Proteins of the brain cytosolic fraction from young female mice carrying human APOE3 (1 to 210 of 3374)

Female mice in which mouse Apoe was replaced by the human APOE3 allele, the reference isoform for Alzheimer's disease risk, were studied at 3 months of age. After saline perfusion, one brain hemisphere was homogenized and the soluble cytosolic fraction was separated from membranes by centrifugation. The mice had received heavy water for turnover measurements, and abundance was taken from the earliest labelling time points.

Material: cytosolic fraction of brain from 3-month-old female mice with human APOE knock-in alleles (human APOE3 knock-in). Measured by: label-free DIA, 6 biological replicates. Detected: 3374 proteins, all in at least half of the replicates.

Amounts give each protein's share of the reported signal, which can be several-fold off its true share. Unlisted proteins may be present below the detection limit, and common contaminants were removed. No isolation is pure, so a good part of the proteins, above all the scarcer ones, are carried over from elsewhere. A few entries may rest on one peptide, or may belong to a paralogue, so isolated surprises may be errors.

1. Tuba1c – Tubulin alpha-1C chain | 3.9%, annotated in: cytoplasm and cytoskeleton
2. Tubb3 – Tubulin beta-3 chain | 3.5%, annotated in: cytoplasm and cytoskeleton
3. Gapdh – Glyceraldehyde-3-phosphate dehydrogenase | 3.3%, annotated in: cytoplasm and cytosol
4. Tubb4a – Tubulin beta-4A chain | 2.2%, annotated in: cytoplasm and cytoskeleton
5. Tubb5 – Tubulin beta-5 chain | 2.1%, annotated in: cytoplasm and cytoskeleton
6. Actb – Actin, cytoplasmic 1 | 1.8%, annotated in: cytoplasm and cytoskeleton
7. Ckb – Creatine kinase B-type | 1.7%, annotated in: cytoplasm and cytosol
8. Mdh1 – Malate dehydrogenase, cytoplasmic | 1.6%, annotated in: cytoplasm and cytosol
9. Tuba3a – Tubulin alpha-3 chain | 1.4%, annotated in: cytoplasm and cytoskeleton
10. Ywhaz – 14-3-3 protein zeta/delta | 1.1%, annotated in: cytoplasm and melanosome
11. Dpysl2 – Dihydropyrimidinase-related protein 2 | 1.1%, annotated in: cytoplasm and cytosol
12. Ywhae – 14-3-3 protein epsilon | 1%, annotated in: nucleus and cytoplasm
13. Tuba4a – Tubulin alpha-4A chain | 0.94%, annotated in: cytoplasm and cytoskeleton
14. Aldoa – Fructose-bisphosphate aldolase A | 0.87%, annotated in: cytoplasm and myofibril
15. Pkm – Pyruvate kinase PKM | 0.85%, annotated in: cytoplasm and nucleus
16. Tubb2a – Tubulin beta-2A chain | 0.79%, annotated in: cytoplasm and cytoskeleton
17. Eno1 – Alpha-enolase | 0.69%, annotated in: cytoplasm and cell membrane
18. Pebp1 – Phosphatidylethanolamine-binding protein 1 | 0.68%, annotated in: cytoplasm
19. Hspa8 – Heat shock cognate 71 kDa protein | 0.65%, annotated in: cytoplasm and melanosome
20. Ldhb – L-lactate dehydrogenase B chain | 0.65%, annotated in: cytoplasm and mitochondrion
21. Got1 – Aspartate aminotransferase, cytoplasmic | 0.65%, annotated in: cytoplasm
22. Pgam1 – Phosphoglycerate mutase 1 | 0.52%
23. Eno2 – Gamma-enolase | 0.52%, annotated in: cytoplasm and cell membrane
24. Tpi1 – Triosephosphate isomerase | 0.51%, annotated in: cytoplasm
25. Ppia – Peptidyl-prolyl cis-trans isomerase A | 0.49%, annotated in: cytoplasm and secreted
26. Hsp90ab1 – Heat shock protein HSP 90-beta | 0.49%, annotated in: cytoplasm and melanosome
27. Mdh2 – Malate dehydrogenase, mitochondrial | 0.47%, annotated in: mitochondrion
28. Eef1a2 – Elongation factor 1-alpha 2 | 0.46%, annotated in: endoplasmic reticulum
29. Ywhag – 14-3-3 protein gamma | 0.45%, annotated in: cytoplasm and cytosol
30. Calm1 – Calmodulin-1 | 0.45%, annotated in: cytoplasm and cytoskeleton
31. Tubb4b – Tubulin beta-4B chain | 0.44%, annotated in: cytoplasm and cytoskeleton
32. Pgk1 – Phosphoglycerate kinase 1 | 0.44%, annotated in: cytoplasm and cytosol
33. Hsp90aa1 – Heat shock protein HSP 90-alpha | 0.43%, annotated in: nucleus and cytoplasm
34. Arhgdia – Rho GDP-dissociation inhibitor 1 | 0.42%, annotated in: cytoplasm
35. Tubb6 – Tubulin beta-6 chain | 0.38%, annotated in: cytoplasm and cytoskeleton
36. Aldoc – Fructose-bisphosphate aldolase C | 0.37%
37. Acot7 – Cytosolic acyl coenzyme A thioester hydrolase | 0.36%, annotated in: cytoplasm and cytosol
38. Prdx2 – Peroxiredoxin-2 | 0.36%, annotated in: cytoplasm
39. Prdx6 – Peroxiredoxin-6 | 0.35%, annotated in: cytoplasm and lysosome
40. Rab3a – Ras-related protein Rab-3A | 0.35%, annotated in: cytoplasm and cytosol
41. Sncb – Beta-synuclein | 0.35%, annotated in: cytoplasm
42. Calb2 – Calretinin | 0.35%, annotated in: synapse and cell projection
43. Gdi1 – Rab GDP dissociation inhibitor alpha | 0.34%, annotated in: cytoplasm and Golgi
44. Sod1 – Superoxide dismutase [Cu-Zn] | 0.34%, annotated in: cytoplasm and nucleus
45. Cltc – Clathrin heavy chain 1 | 0.33%, annotated in: cytoplasmic vesicle membrane and membrane
46. Pfn2 – Profilin-2 | 0.33%, annotated in: cytoplasm and cytoskeleton
47. Dnm1 – Dynamin-1 | 0.32%, annotated in: cell membrane and membrane
48. Atp1a3 – Sodium/potassium-transporting ATPase subunit alpha-3 | 0.31%, annotated in: cell membrane
49. Ppp3ca – Protein phosphatase 3 catalytic subunit alpha | 0.31%, annotated in: cytoplasm and cell membrane
50. Uchl1 – Ubiquitin carboxyl-terminal hydrolase isozyme L1 | 0.29%, annotated in: cytoplasm and endoplasmic reticulum
51. Aco2 – Aconitate hydratase, mitochondrial | 0.28%, annotated in: mitochondrion
52. Ak1 – Adenylate kinase isoenzyme 1 | 0.28%, annotated in: cytoplasm
53. Got2 – Aspartate aminotransferase, mitochondrial | 0.27%, annotated in: mitochondrion and cell membrane
54. Glul – Glutamine synthetase | 0.27%, annotated in: cytoplasm and cytosol
55. Dpysl3 – Dihydropyrimidinase-related protein 3 | 0.25%, annotated in: cytoplasm and cell projection
56. Prdx5 – Peroxiredoxin-5, mitochondrial | 0.25%, annotated in: mitochondrion and cytoplasm
57. Nme1 – Nucleoside diphosphate kinase A | 0.24%, annotated in: cytoplasm and nucleus
58. Nme2 – Nucleoside diphosphate kinase B | 0.23%, annotated in: cytoplasm and cell projection
59. Ldha – L-lactate dehydrogenase A chain | 0.23%, annotated in: cytoplasm
60. Hint1 – Adenosine 5'-monophosphoramidase HINT1 | 0.23%, annotated in: cytoplasm and nucleus
61. Gstm1 – Glutathione S-transferase Mu 1 | 0.22%, annotated in: cytoplasm
62. Fkbp1a – Peptidyl-prolyl cis-trans isomerase FKBP1A | 0.22%, annotated in: cytoplasm and cytosol
63. Syn1 – Synapsin-1 | 0.21%, annotated in: synapse and Golgi
64. Crmp1 – Dihydropyrimidinase-related protein 1 | 0.21%, annotated in: cytoplasm and cytoskeleton
65. Cfl1 – Cofilin-1 | 0.2%, annotated in: nucleus and cytoplasm
66. Gstp1 – Glutathione S-transferase P 1 | 0.2%, annotated in: cytoplasm and mitochondrion
67. Stxbp1 – Syntaxin-binding protein 1 | 0.2%, annotated in: cytoplasm and cytosol
68. Syn2 – Synapsin-2 | 0.2%, annotated in: synapse
69. Hspe1 – 10 kDa heat shock protein, mitochondrial | 0.19%, annotated in: mitochondrion
70. Mapt – Microtubule-associated protein tau | 0.19%, annotated in: cytoplasm and cytosol
71. Sh3d21 – SH3 domain-containing protein 21 | 0.18%
72. Atp6v1b2 – V-type proton ATPase subunit B, brain isoform | 0.18%, annotated in: apical cell membrane and melanosome
73. Pygb – Glycogen phosphorylase, brain form | 0.18%
74. Actg2 – Actin, gamma-enteric smooth muscle | 0.18%, annotated in: cytoplasm and cytoskeleton
75. Cplx1 – Complexin-1 | 0.17%, annotated in: cytoplasm and cytosol
76. Uba1 – Ubiquitin-like modifier-activating enzyme 1 | 0.17%, annotated in: cytoplasm and mitochondrion
77. Pcp4 – Calmodulin regulator protein PCP4 | 0.17%
78. Map6 – Microtubule-associated protein 6 | 0.17%, annotated in: cytoplasm and cytoskeleton
79. Ca2 – Carbonic anhydrase 2 | 0.17%, annotated in: cytoplasm and cell membrane
80. Arf3 – ADP-ribosylation factor 3 | 0.17%, annotated in: Golgi and cytoplasm
81. Hspa1l – Heat shock 70 kDa protein 1-like | 0.17%
82. Atp6v1a – V-type proton ATPase catalytic subunit A | 0.17%, annotated in: cytoplasm and cytosol
83. Mbp – Myelin basic protein | 0.17%, annotated in: myelin membrane and cytoplasm
84. Usp5 – Ubiquitin carboxyl-terminal hydrolase 5 | 0.17%, annotated in: cytoplasm and stress granule
85. Pafah1b2 – Platelet-activating factor acetylhydrolase IB subunit alpha2 | 0.16%, annotated in: cytoplasm
86. Sh3gl2 – Endophilin-A1 | 0.16%, annotated in: cytoplasm and membrane
87. Ywhaq – 14-3-3 protein theta | 0.16%, annotated in: cytoplasm
88. Ube2n – Ubiquitin-conjugating enzyme E2 N | 0.16%, annotated in: nucleus and cytoplasm
89. Pvalb – Parvalbumin alpha | 0.16%
90. Calb1 – Calbindin | 0.16%
91. Cs – Citrate synthase, mitochondrial | 0.15%, annotated in: mitochondrion
92. Gpi – Glucose-6-phosphate isomerase | 0.15%, annotated in: cytoplasm and secreted
93. Prdx1 – Peroxiredoxin-1 | 0.15%, annotated in: cytoplasm
94. Snca – Alpha-synuclein | 0.15%, annotated in: cytoplasm and membrane
95. Atp1b1 – Sodium/potassium-transporting ATPase subunit beta-1 | 0.15%, annotated in: cell membrane and apical cell membrane
96. Glud1 – Glutamate dehydrogenase 1, mitochondrial | 0.14%, annotated in: mitochondrion and endoplasmic reticulum
97. Sod2 – Superoxide dismutase [Mn], mitochondrial | 0.14%, annotated in: mitochondrion
98. Gda – Guanine deaminase | 0.14%
99. Wdr1 – WD repeat-containing protein 1 | 0.14%, annotated in: cytoplasm and cytoskeleton
100. Fabp3 – Fatty acid-binding protein, heart | 0.13%, annotated in: cytoplasm
101. Abat – 4-aminobutyrate aminotransferase, mitochondrial | 0.13%, annotated in: mitochondrion
102. Ywhah – 14-3-3 protein eta | 0.13%, annotated in: cytoplasm
103. Pdxk – Pyridoxal kinase | 0.13%, annotated in: cytoplasm and cytosol
104. Arpc4 – Actin-related protein 2/3 complex subunit 4 | 0.13%, annotated in: cytoplasm and cytoskeleton
105. Tppp – Tubulin polymerization-promoting protein | 0.13%, annotated in: Golgi and cytoplasm
106. Atp1a2 – Sodium/potassium-transporting ATPase subunit alpha-2 | 0.13%, annotated in: membrane and cell membrane
107. Actbl2 – Beta-actin-like protein 2 | 0.13%, annotated in: cytoplasm and cytoskeleton
108. Nsf – Vesicle-fusing ATPase | 0.13%, annotated in: cytoplasm
109. Tubb2b – Tubulin beta-2B chain | 0.13%, annotated in: cytoplasm and cytoskeleton
110. Phyhipl – Phytanoyl-CoA hydroxylase-interacting protein-like | 0.12%
111. Otub1 – Ubiquitin thioesterase OTUB1 | 0.12%, annotated in: cytoplasm
112. Ywhab – 14-3-3 protein beta/alpha | 0.12%, annotated in: cytoplasm and melanosome
113. Map1a – Microtubule-associated protein 1A | 0.12%, annotated in: cytoplasm and cytoskeleton
114. Eif4a1 – Eukaryotic initiation factor 4A-I | 0.12%, annotated in: cytoplasm and perinuclear region
115. Eef1a1 – Elongation factor 1-alpha 1 | 0.12%, annotated in: cytoplasm and nucleus
116. Rida – 2-iminobutanoate/2-iminopropanoate deaminase | 0.12%, annotated in: cytoplasm and nucleus
117. Rac1 – Ras-related C3 botulinum toxin substrate 1 | 0.12%, annotated in: cell membrane and melanosome
118. Cycs – Cytochrome c, somatic | 0.12%, annotated in: mitochondrion
119. Ap2m1 – AP-2 complex subunit mu | 0.12%, annotated in: cell membrane and membrane
120. Idh3a – Isocitrate dehydrogenase [NAD] subunit alpha, mitochondrial | 0.12%, annotated in: mitochondrion
121. Gnao1 – Guanine nucleotide-binding protein G(o) subunit alpha | 0.12%, annotated in: cell membrane and membrane
122. Nefl – Neurofilament light polypeptide | 0.12%, annotated in: cell projection and axon
123. Ubb – Polyubiquitin-B | 0.11%, annotated in: cytoplasm and nucleus
124. Syngr1 – Synaptogyrin-1 | 0.11%, annotated in: cytoplasmic vesicle and secretory vesicle
125. Snap91 – Clathrin coat assembly protein AP180 | 0.11%, annotated in: cell membrane and membrane
126. Syp – Synaptophysin | 0.11%, annotated in: cytoplasmic vesicle and secretory vesicle
127. Atp6v1e1 – V-type proton ATPase subunit E 1 | 0.11%, annotated in: apical cell membrane and cytoplasmic vesicle
128. Syngr3 – Synaptogyrin-3 | 0.11%, annotated in: cytoplasmic vesicle and secretory vesicle
129. Ppp2r1a – Serine/threonine-protein phosphatase 2A 65 kDa regulatory subunit A alpha isoform | 0.11%, annotated in: cytoplasm and nucleus
130. Impa1 – Inositol monophosphatase 1 | 0.11%, annotated in: cytoplasm
131. Glo1 – Lactoylglutathione lyase | 0.11%
132. Qdpr – Dihydropteridine reductase | 0.11%
133. Park7 – Parkinson disease protein 7 homolog | 0.11%, annotated in: cell membrane and cytoplasm
134. Pfn1 – Profilin-1 | 0.11%, annotated in: cytoplasm and cytoskeleton
135. Dbi – Acyl-CoA-binding protein | 0.11%, annotated in: endoplasmic reticulum and Golgi
136. Eno3 – Beta-enolase | 0.11%, annotated in: cytoplasm
137. Vcp – Transitional endoplasmic reticulum ATPase | 0.11%, annotated in: cytoplasm and cytosol
138. Stmn1 – Stathmin | 0.11%, annotated in: cytoplasm and cytoskeleton
139. Tagln3 – Transgelin-3 | 0.1%
140. Pak1 – Serine/threonine-protein kinase PAK 1 | 0.1%, annotated in: cytoplasm and cell junction
141. Fscn1 – Fascin | 0.1%, annotated in: cytoplasm and cytosol
142. Cand1 – Cullin-associated NEDD8-dissociated protein 1 | 0.1%, annotated in: cytoplasm and nucleus
143. Ube2v2 – Ubiquitin-conjugating enzyme E2 variant 2 | 0.1%
144. Rtn3 – Reticulon-3 | 0.1%, annotated in: endoplasmic reticulum and Golgi
145. Gdi2 – Rab GDP dissociation inhibitor beta | 0.099%, annotated in: cytoplasm and membrane
146. Tkt – Transketolase | 0.099%
147. Pfkp – ATP-dependent 6-phosphofructokinase, platelet type | 0.096%, annotated in: cytoplasm
148. Prkcd – Protein kinase C delta type | 0.094%, annotated in: cytoplasm and perinuclear region
149. Amph – Amphiphysin | 0.093%, annotated in: cytoplasmic vesicle and secretory vesicle
150. Camk2a – Calcium/calmodulin-dependent protein kinase type II subunit alpha | 0.093%, annotated in: cytoplasm and synapse
151. Pdxp – Chronophin | 0.093%, annotated in: cytoplasm and cytosol
152. Map2 – Microtubule-associated protein 2 | 0.091%, annotated in: cytoplasm and cytoskeleton
153. Gpd1 – Glycerol-3-phosphate dehydrogenase [NAD(+)], cytoplasmic | 0.091%, annotated in: cytoplasm
154. Txn – Thioredoxin | 0.09%, annotated in: nucleus and cytoplasm
155. Stip1 – Stress-induced-phosphoprotein 1 | 0.09%, annotated in: cytoplasm and nucleus
156. Hsp90b1 – Endoplasmin | 0.09%, annotated in: endoplasmic reticulum and sarcoplasmic reticulum lumen
157. Hspa4 – Heat shock 70 kDa protein 4 | 0.09%, annotated in: cytoplasm
158. Pfkm – ATP-dependent 6-phosphofructokinase, muscle type | 0.089%, annotated in: cytoplasm and cell projection
159. Ncdn – Neurochondrin | 0.088%, annotated in: cytoplasm and cytosol
160. Pdha1 – Pyruvate dehydrogenase E1 component subunit alpha, somatic form, mitochondrial | 0.088%, annotated in: mitochondrion
161. Syt1 – Synaptotagmin-1 | 0.088%, annotated in: cytoplasmic vesicle and secretory vesicle membrane
162. Cmpk1 – UMP-CMP kinase | 0.088%, annotated in: nucleus and cytoplasm
163. Crym – Ketimine reductase mu-crystallin | 0.086%, annotated in: cytoplasm
164. Actr2 – Actin-related protein 2 | 0.086%, annotated in: cytoplasm and cytoskeleton
165. Thy1 – Thy-1 membrane glycoprotein | 0.085%, annotated in: cell membrane
166. Cntn1 – Contactin-1 | 0.085%, annotated in: cell membrane
167. Ndrg2 – Protein NDRG2 | 0.085%, annotated in: cytoplasm and perinuclear region
168. Fh – Fumarate hydratase, mitochondrial | 0.083%, annotated in: mitochondrion and cytoplasm
169. Asrgl1 – Isoaspartyl peptidase/L-asparaginase | 0.083%, annotated in: cytoplasm
170. Bin1 – Myc box-dependent-interacting protein 1 | 0.083%, annotated in: nucleus and cytoplasm
171. Cyrib – CYFIP-related Rac1 interactor B | 0.083%, annotated in: membrane and mitochondrion
172. Rab1a – Ras-related protein Rab-1A | 0.082%, annotated in: Golgi and endoplasmic reticulum
173. Sptan1 – Spectrin alpha chain, non-erythrocytic 1 | 0.082%, annotated in: cytoplasm and cytoskeleton
174. Necap1 – Adaptin ear-binding coat-associated protein 1 | 0.082%, annotated in: cytoplasmic vesicle and clathrin-coated vesicle membrane
175. Ap2b1 – AP-2 complex subunit beta | 0.081%, annotated in: cell membrane and membrane
176. Hspa4l – Heat shock 70 kDa protein 4L | 0.08%, annotated in: cytoplasm and nucleus
177. Ap2a2 – AP-2 complex subunit alpha-2 | 0.08%, annotated in: cell membrane and membrane
178. Pdhb – Pyruvate dehydrogenase E1 component subunit beta, mitochondrial | 0.08%, annotated in: mitochondrion
179. Efhd2 – EF-hand domain-containing protein D2 | 0.08%, annotated in: membrane raft
180. Slc1a2 – Excitatory amino acid transporter 2 | 0.078%, annotated in: cell membrane
181. Map1lc3a – Microtubule-associated protein 1 light chain 3 alpha | 0.078%, annotated in: endomembrane system and cytoplasmic vesicle
182. Hspd1 – 60 kDa heat shock protein, mitochondrial | 0.078%, annotated in: mitochondrion
183. Septin7 – Septin-7 | 0.076%, annotated in: cytoplasm and chromosome
184. Fabp7 – Fatty acid-binding protein, brain | 0.075%, annotated in: cytoplasm
185. Ap2a1 – AP-2 complex subunit alpha-1 | 0.075%, annotated in: cell membrane and membrane
186. Ptprz1 – Receptor-type tyrosine-protein phosphatase zeta | 0.075%, annotated in: cell membrane and secreted
187. Vsnl1 – Visinin-like protein 1 | 0.074%
188. Hspa12a – Heat shock 70 kDa protein 12A | 0.073%, annotated in: cytoplasm and nucleus
189. Atp1a1 – Sodium/potassium-transporting ATPase subunit alpha-1 | 0.073%, annotated in: cell membrane and basolateral cell membrane
190. Lasp1 – LIM and SH3 domain protein 1 | 0.073%, annotated in: cytoplasm and cell cortex
191. Eef2 – Elongation factor 2 | 0.072%, annotated in: cytoplasm and nucleus
192. Nefm – Neurofilament medium polypeptide | 0.072%, annotated in: cytoplasm and cytoskeleton
193. Pgp – Glycerol-3-phosphate phosphatase | 0.072%
194. Ppp1r7 – Protein phosphatase 1 regulatory subunit 7 | 0.072%, annotated in: nucleus
195. Dnm1l – Dynamin-1-like protein | 0.072%, annotated in: cytoplasm and cytosol
196. S100b – Protein S100-B | 0.071%, annotated in: cytoplasm and nucleus
197. Hpca – Neuron-specific calcium-binding protein hippocalcin | 0.07%, annotated in: cytoplasm and cytosol
198. Phgdh – D-3-phosphoglycerate dehydrogenase | 0.07%
199. Calr – Calreticulin | 0.07%, annotated in: endoplasmic reticulum and cytoplasm
200. Gstm5 – Glutathione S-transferase Mu 5 | 0.07%, annotated in: cytoplasm
201. Pdia3 – Protein disulfide-isomerase A3 | 0.069%, annotated in: endoplasmic reticulum and melanosome
202. Arpc1a – Actin-related protein 2/3 complex subunit 1A | 0.069%, annotated in: cytoplasm and cytoskeleton
203. Hprt1 – Hypoxanthine-guanine phosphoribosyltransferase | 0.069%, annotated in: cytoplasm
204. Ddah1 – N(G),N(G)-dimethylarginine dimethylaminohydrolase 1 | 0.069%
205. Pip4k2b – Phosphatidylinositol 5-phosphate 4-kinase type-2 beta | 0.069%, annotated in: endoplasmic reticulum and cell membrane
206. Gatd3 – Glutamine amidotransferase-like class 1 domain-containing protein 3, mitochondrial | 0.068%, annotated in: mitochondrion
207. Akr1b1 – Aldo-keto reductase family 1 member B1 | 0.068%, annotated in: cytoplasm
208. Dnm3 – Dynamin-3 | 0.068%, annotated in: cytoplasm and cytoskeleton
209. Tnr – Tenascin-R | 0.068%, annotated in: secreted and extracellular space
210. Actr3 – Actin-related protein 3 | 0.067%, annotated in: cytoplasm and cytoskeleton

Tubulins, glycolytic enzymes such as Gapdh, Aldoa, Pkm and Eno1, brain creatine kinase and 14-3-3 proteins dominate, as expected for a soluble brain extract. Hemoglobin chains and albumin still rank high despite perfusion, so some blood remained in the tissue.